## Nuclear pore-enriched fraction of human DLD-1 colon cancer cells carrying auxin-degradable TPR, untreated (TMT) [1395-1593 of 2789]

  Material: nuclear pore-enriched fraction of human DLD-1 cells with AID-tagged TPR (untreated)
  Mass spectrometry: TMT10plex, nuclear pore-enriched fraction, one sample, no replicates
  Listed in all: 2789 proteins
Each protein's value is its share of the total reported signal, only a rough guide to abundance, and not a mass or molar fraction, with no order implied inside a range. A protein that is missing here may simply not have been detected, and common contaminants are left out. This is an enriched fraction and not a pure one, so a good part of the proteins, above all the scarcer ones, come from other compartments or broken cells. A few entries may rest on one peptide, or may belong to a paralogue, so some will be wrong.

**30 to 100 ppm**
  Multidrug resistance-associated protein 1 (ABCC1); annotated in: cell membrane and basolateral cell membrane
  3-ketoacyl-CoA thiolase, peroxisomal (ACAA1); annotated in: peroxisome
  3-ketoacyl-CoA thiolase, mitochondrial (ACAA2); annotated in: mitochondrion
  Alpha-actinin-1 (ACTN1); annotated in: cytoplasm and cytoskeleton
  Actin-related protein 6 (ACTR6); annotated in: cytoplasm and cytoskeleton
  Activity-dependent neuroprotector homeobox protein 2 (ADNP2); annotated in: nucleus
  Anillin (ANLN); annotated in: nucleus and cytoplasm
  DNA dC->dU-editing enzyme APOBEC-3C (APOBEC3C); annotated in: nucleus and cytoplasm
  DCC-interacting protein 13-beta (APPL2); annotated in: early endosome membrane and nucleus
  Putative Polycomb group protein ASXL2 (ASXL2); annotated in: nucleus
  ATP synthase F(1) complex subunit delta, mitochondrial (ATP5F1D); annotated in: mitochondrion
  BRISC and BRCA1-A complex member 1 (BABAM1); annotated in: cytoplasm and nucleus
  BRISC and BRCA1-A complex member 2 (BABAM2); annotated in: cytoplasm and nucleus
  Barrier-to-autointegration factor (BANF1); annotated in: nucleus and chromosome
  HMG box transcription factor BBX (BBX); annotated in: nucleus
  Pre-mRNA-splicing factor SPF27 (BCAS2); annotated in: nucleus and nucleolus
  BRD4-interacting chromatin-remodeling complex-associated protein (BICRA); annotated in: nucleus
  Calcium-binding and coiled-coil domain-containing protein 2 (CALCOCO2); annotated in: cytoplasm and perinuclear region
  Calmodulin-regulated spectrin-associated protein 2 (CAMSAP2); annotated in: cytoplasm and cytoskeleton
  Adenylyl cyclase-associated protein 1 (CAP1); annotated in: cell membrane
  E3 ubiquitin-protein ligase Hakai (CBLL1); annotated in: nucleus and nucleoplasm
  T-complex protein 1 subunit eta (CCT7); annotated in: cytoplasm
  Cyclin-dependent kinase 13 (CDK13); annotated in: nucleus
  Chromodomain Y-like protein (CDYL); annotated in: nucleus and chromosome
  Cell surface hyaluronidase CEMIP2 (CEMIP2); annotated in: cell membrane
  Centrosomal protein of 120 kDa (CEP120); annotated in: cytoplasm and cytoskeleton
  Centrosome-associated protein CEP250 (CEP250); annotated in: cytoplasm and perinuclear region
  Centrin-2 (CETN2); annotated in: cytoplasm and cytoskeleton
  Cofilin-1 (CFL1); annotated in: nucleus and cytoplasm
  Cytoskeleton-associated protein 2-like (CKAP2L); annotated in: cytoplasm and cytoskeleton
  Dual specificity protein kinase CLK3 (CLK3); annotated in: nucleus and cytoplasm
  Clathrin light chain A (CLTA); annotated in: cytoplasmic vesicle membrane and membrane
  Clathrin light chain B (CLTB); annotated in: cytoplasmic vesicle membrane and membrane
  Clusterin (CLU); annotated in: secreted and cytoplasm
  2',3'-cyclic-nucleotide 3'-phosphodiesterase (CNP); annotated in: membrane and melanosome
  Coatomer subunit beta (COPB1); annotated in: cytoplasm and Golgi
  Cysteine-rich PDZ-binding protein (CRIPT); annotated in: cytoplasm and synapse
  Very large A-kinase anchor protein (CRYBG3)
  Quinone oxidoreductase-like protein 1 (CRYZL1); annotated in: early endosome
  Citrate synthase, mitochondrial (CS); annotated in: mitochondrion
  Dystroglycan 1 (DAG1); annotated in: secreted and extracellular space
  DDB1- and CUL4-associated factor 7 (DCAF7); annotated in: cytoplasm and nucleus
  Serine/threonine-protein kinase DCLK2 (DCLK2); annotated in: cytoplasm and cytoskeleton
  Dynactin subunit 4 (DCTN4); annotated in: cytoplasm and cytoskeleton
  ATP-dependent RNA helicase DDX19A (DDX19A); annotated in: cytoplasm and nucleus
  ATP-dependent RNA helicase DDX55 (DDX55); annotated in: nucleus and nucleoplasm
  2,4-dienoyl-CoA reductase [(3E)-enoyl-CoA-producing], mitochondrial (DECR1); annotated in: mitochondrion
  ATP-dependent DNA/RNA helicase DHX36 (DHX36); annotated in: nucleus and cytoplasm
  Protein diaphanous homolog 1 (DIAPH1); annotated in: cell membrane and cell projection
  DnaJ homolog subfamily B member 6 (DNAJB6); annotated in: cytoplasm and perinuclear region
  DnaJ homolog subfamily C member 9 (DNAJC9); annotated in: nucleus and cytoplasm
  Dynamin-1-like protein (DNM1L); annotated in: cytoplasm and cytosol
  Dedicator of cytokinesis protein 6 (DOCK6); annotated in: cytoplasm and perinuclear region
  Cytoplasmic dynein 1 light intermediate chain 2 (DYNC1LI2); annotated in: cytoplasm and cytoskeleton
  Early endosome antigen 1 (EEA1); annotated in: cytoplasm and early endosome membrane
  Eukaryotic translation initiation factor 3 subunit B (EIF3B); annotated in: cytoplasm and stress granule
  Eukaryotic translation initiation factor 3 subunit I (EIF3I); annotated in: cytoplasm
  Endoplasmic reticulum membrane protein complex subunit 7 (EMC7); annotated in: endoplasmic reticulum
  Emerin (EMD); annotated in: nucleus
  BRCA2-interacting transcriptional repressor EMSY (EMSY); annotated in: nucleus
  Extended synaptotagmin-2 (ESYT2); annotated in: cell membrane and endoplasmic reticulum
  Protein FAM133B (FAM133B)
  Protein FAM98B (FAM98B); annotated in: nucleus and cytoplasm
  F-box only protein 11 (FBXO11); annotated in: nucleus and chromosome
  Four and a half LIM domains protein 2 (FHL2); annotated in: cytoplasm and nucleus
  40S small subunit processome assembly factor 1 (FSAF1); annotated in: chromosome and nucleus
  Glutamine--fructose-6-phosphate aminotransferase [isomerizing] 1 (GFPT1)
  mRNA export factor GLE1 (GLE1); annotated in: nucleus and cytoplasm
  Guanine nucleotide-binding protein G(I)/G(S)/G(T) subunit beta-2 (GNB2); annotated in: cytoplasm and perinuclear region
  Aspartate aminotransferase, mitochondrial (GOT2); annotated in: mitochondrion and cell membrane
  Glypican-1 (GPC1); annotated in: cell membrane and endosome
  G-patch domain and KOW motifs-containing protein (GPKOW); annotated in: nucleus
  Grainyhead-like protein 1 homolog (GRHL1); annotated in: nucleus
  General transcription factor IIE subunit 1 (GTF2E1); annotated in: nucleus
  G2 and S phase-expressed protein 1 (GTSE1); annotated in: cytoplasm and cytoskeleton
  Trifunctional enzyme subunit beta, mitochondrial (HADHB); annotated in: mitochondrion and endoplasmic reticulum
  Heterogeneous nuclear ribonucleoprotein F (HNRNPF); annotated in: nucleus and nucleoplasm
  Heterogeneous nuclear ribonucleoprotein H3 (HNRNPH3); annotated in: nucleus
  Histone PARylation factor 1 (HPF1); annotated in: chromosome and nucleus
  E3 ubiquitin-protein ligase HUWE1 (HUWE1); annotated in: cytoplasm and nucleus
  Intercellular adhesion molecule 1 (ICAM1); annotated in: membrane
  U3 small nucleolar ribonucleoprotein protein IMP4 (IMP4); annotated in: nucleus and nucleolus
  Integrator complex subunit 13 (INTS13); annotated in: nucleus and cytoplasm
  Insulin receptor substrate 1 (IRS1); annotated in: cytoplasm and nucleus
  Inositol 1,4,5-trisphosphate-gated calcium channel ITPR2 (ITPR2); annotated in: endoplasmic reticulum and cytoplasmic vesicle
  Protein Jade-1 (JADE1); annotated in: nucleus and chromosome
  E3 ubiquitin-protein ligase Jade-2 (JADE2)
  Uncharacterized protein KIAA1671 (KIAA1671)
  Kinesin-like protein KIFC3 (KIFC3); annotated in: cell junction and adherens junction
  Histone-lysine N-methyltransferase 2B (KMT2B); annotated in: nucleus
  Lethal(3)malignant brain tumor-like protein 3 (L3MBTL3); annotated in: nucleus
  Laminin subunit alpha-3 (LAMA3); annotated in: secreted and extracellular space
  Laminin subunit gamma-2 (LAMC2); annotated in: secreted and extracellular space
  Vesicular integral-membrane protein VIP36 (LMAN2); annotated in: endoplasmic reticulum and Golgi
  Leucine-rich PPR motif-containing protein, mitochondrial (LRPPRC); annotated in: mitochondrion and nucleus
  Protein LSM14 homolog A (LSM14A); annotated in: cytoplasm and p-body
  Tyrosine-protein kinase Lyn (LYN); annotated in: cell membrane and nucleus
  Mitogen-activated protein kinase kinase kinase 20 (MAP3K20); annotated in: cytoplasm and nucleus
  Mitogen-activated protein kinase kinase kinase kinase 4 (MAP4K4); annotated in: cytoplasm
  MAP/microtubule affinity-regulating kinase 3 (MARK3); annotated in: cell membrane and cell projection
  Microspherule protein 1 (MCRS1); annotated in: nucleus and nucleolus
  Enoyl-[acyl-carrier-protein] reductase, mitochondrial (MECR); annotated in: mitochondrion and cytoplasm
  Mediator of RNA polymerase II transcription subunit 19 (MED19); annotated in: nucleus
  Methionine aminopeptidase 2 (METAP2); annotated in: cytoplasm
  Multiple myeloma tumor-associated protein 2 (MMTAG2)
  Helicase MOV-10 (MOV10); annotated in: cytoplasm and p-body
  Small ribosomal subunit protein mS23 (MRPS23); annotated in: mitochondrion
  Metal-response element-binding transcription factor 2 (MTF2); annotated in: nucleus
  Monofunctional C1-tetrahydrofolate synthase, mitochondrial (MTHFD1L); annotated in: mitochondrion
  Myeloid-associated differentiation marker (MYADM); annotated in: membrane
  Asparagine--tRNA ligase, cytoplasmic (NARS1); annotated in: cytoplasm
  Condensin-2 complex subunit D3 (NCAPD3); annotated in: nucleus
  Nuclear cap-binding protein subunit 2 (NCBP2); annotated in: nucleus and cytoplasm
  NCK-interacting protein with SH3 domain (NCKIPSD); annotated in: nucleus
  Nuclear receptor coactivator 6 (NCOA6); annotated in: nucleus
  Nuclear receptor corepressor 1 (NCOR1); annotated in: nucleus
  Nebulette (NEBL); annotated in: cytoplasm
  Ribosome quality control complex subunit NEMF (NEMF); annotated in: cytoplasm and cytosol
  Nuclear factor 1 C-type (NFIC); annotated in: nucleus
  Neuroguidin (NGDN); annotated in: nucleus and nucleolus
  Na(+)/H(+) exchange regulatory cofactor NHE-RF1 (NHERF1); annotated in: cytoplasm and apical cell membrane
  60S ribosomal export protein NMD3 (NMD3); annotated in: cytoplasm and nucleus
  Nicotinamide/nicotinic acid mononucleotide adenylyltransferase 1 (NMNAT1); annotated in: nucleus
  Nucleolar complex protein 3 homolog (NOC3L); annotated in: nucleus and nucleolus
  Polynucleotide 5'-hydroxyl-kinase NOL9 (NOL9); annotated in: nucleus and nucleolus
  Carboxyl-terminal PDZ ligand of neuronal nitric oxide synthase protein (NOS1AP); annotated in: cell projection and filopodium
  Nuclear respiratory factor 1 (NRF1); annotated in: nucleus
  Palladin (PALLD); annotated in: cytoplasm and cytoskeleton
  Poly(rC)-binding protein 2 (PCBP2); annotated in: nucleus and cytoplasm
  Programmed cell death 6-interacting protein (PDCD6IP); annotated in: cytoplasm and cytosol
  Protein disulfide-isomerase A5 (PDIA5); annotated in: endoplasmic reticulum
  6-phosphogluconate dehydrogenase, decarboxylating (PGD); annotated in: cytoplasm
  Polyhomeotic-like protein 3 (PHC3); annotated in: nucleus
  PHD finger protein 20 (PHF20); annotated in: nucleus
  Phosphatidylinositol-binding clathrin assembly protein (PICALM); annotated in: cell membrane and membrane
  Pleckstrin homology domain-containing family A member 1 (PLEKHA1); annotated in: cytoplasm and cell membrane
  Podocalyxin (PODXL); annotated in: apical cell membrane and cell projection
  DNA polymerase alpha catalytic subunit (POLA1); annotated in: nucleus and cytoplasm
  DNA polymerase delta subunit 3 (POLD3); annotated in: cytoplasm and nucleus
  DNA polymerase epsilon subunit 3 (POLE3); annotated in: nucleus
  DNA-directed RNA polymerase II subunit RPB3 (POLR2C); annotated in: nucleus
  DNA-directed RNA polymerases I, II, and III subunit RPABC2 (POLR2F); annotated in: nucleus and nucleolus
  Peptidyl-prolyl cis-trans isomerase-like 3 (PPIL3)
  U4/U6 small nuclear ribonucleoprotein Prp31 (PRPF31); annotated in: nucleus and cajal body
  Proteasome subunit alpha type-6 (PSMA6); annotated in: cytoplasm and nucleus
  26S proteasome non-ATPase regulatory subunit 1 (PSMD1)
  E3 ubiquitin-protein ligase RAD18 (RAD18); annotated in: nucleus and cytoplasm
  RNA-binding protein 3 (RBM3); annotated in: nucleus and cytoplasm
  REST corepressor 3 (RCOR3); annotated in: nucleus
  RNA exonuclease 4 (REXO4); annotated in: nucleus and nucleolus
  Replication factor C subunit 5 (RFC5); annotated in: nucleus
  Large ribosomal subunit protein eL20 (RPL18A); annotated in: cytoplasm
  Large ribosomal subunit protein uL15 (RPL27A); annotated in: cytoplasm
  Large ribosomal subunit protein eL30 (RPL30); annotated in: cytoplasm
  Large ribosomal subunit protein eL31 (RPL31); annotated in: cytoplasm
  Large ribosomal subunit protein eL43 (RPL37A); annotated in: cytoplasm
  Small ribosomal subunit protein uS8 (RPS15A); annotated in: cytoplasm and nucleus
  Small ribosomal subunit protein uS9 (RPS16); annotated in: cytoplasm and nucleus
  Small ribosomal subunit protein uS12 (RPS23); annotated in: cytoplasm and cytosol
  Small ribosomal subunit protein eS27 (RPS27); annotated in: cytoplasm and nucleus
  Replication termination factor 2 (RTF2); annotated in: chromosome
  Protein SDA1 homolog (SDAD1); annotated in: nucleus and nucleolus
  Syntenin-1 (SDCBP); annotated in: cell junction and focal adhesion
  Semaphorin-3B (SEMA3B); annotated in: secreted and endoplasmic reticulum
  Histone-lysine N-methyltransferase SETD2 (SETD2); annotated in: nucleus and chromosome
  SAGA-associated factor 29 (SGF29); annotated in: nucleus
  Protein Shroom2 (SHROOM2); annotated in: apical cell membrane and cell junction
  SIN3-HDAC complex-associated factor (SINHCAF); annotated in: nucleus
  Survival motor neuron protein (SMN1); annotated in: nucleus and gem
  Beta-2-syntrophin (SNTB2); annotated in: membrane and cytoplasmic vesicle
  Sequestosome-1 (SQSTM1); annotated in: cytoplasmic vesicle and autophagosome
  SRC kinase signaling inhibitor 1 (SRCIN1); annotated in: cytoplasm and cytoskeleton
  Lupus La protein (SSB); annotated in: nucleus
  Dolichyl-diphosphooligosaccharide--protein glycosyltransferase subunit STT3A (STT3A); annotated in: endoplasmic reticulum
  Dolichyl-diphosphooligosaccharide--protein glycosyltransferase subunit STT3B (STT3B); annotated in: endoplasmic reticulum
  SUN domain-containing protein 2 (SUN2); annotated in: nucleus and endosome membrane
  Transcriptional adapter 3 (TADA3); annotated in: nucleus
  TAF5-like RNA polymerase II p300/CBP-associated factor-associated factor 65 kDa subunit 5L (TAF5L); annotated in: nucleus
  Transcription initiation factor TFIID subunit 7 (TAF7); annotated in: nucleus
  Transcription initiation factor TFIID subunit 9 (TAF9); annotated in: nucleus
  Transcription initiation factor TFIID subunit 9B (TAF9B); annotated in: nucleus
  T-complex protein 1 subunit alpha (TCP1); annotated in: cytoplasm and cytosol
  Tudor domain-containing protein 3 (TDRD3); annotated in: cytoplasm and nucleus
  Tensin-3 (TNS3); annotated in: cell junction and focal adhesion
  Tensin-4 (TNS4); annotated in: cell junction and focal adhesion
  DNA topoisomerase 2-binding protein 1 (TOPBP1); annotated in: nucleus and chromosome
  Tripeptidyl-peptidase 2 (TPP2); annotated in: cytoplasm and nucleus
  Tetratricopeptide repeat protein 14 (TTC14)
  Twinkle mtDNA helicase (TWNK); annotated in: mitochondrion
  UTP--glucose-1-phosphate uridylyltransferase (UGP2); annotated in: cytoplasm
  Ubiquitin carboxyl-terminal hydrolase 36 (USP36); annotated in: nucleus and nucleolus
  Serine/threonine-protein kinase VRK3 (VRK3); annotated in: nucleus and cytoplasm
  Actin nucleation-promoting factor WASL (WASL); annotated in: cytoplasm and cytoskeleton
  tRNA (34-2'-O)-methyltransferase regulator WDR6 (WDR6); annotated in: cytoplasm
  Wolframin (WFS1); annotated in: endoplasmic reticulum and cytoplasmic vesicle
  Zinc finger C3H1 domain-containing protein (ZFC3H1); annotated in: nucleus
  Zinc finger MYM-type protein 3 (ZMYM3); annotated in: nucleus
  Zinc finger protein 148 (ZNF148); annotated in: nucleus
  Zinc finger protein 217 (ZNF217); annotated in: nucleus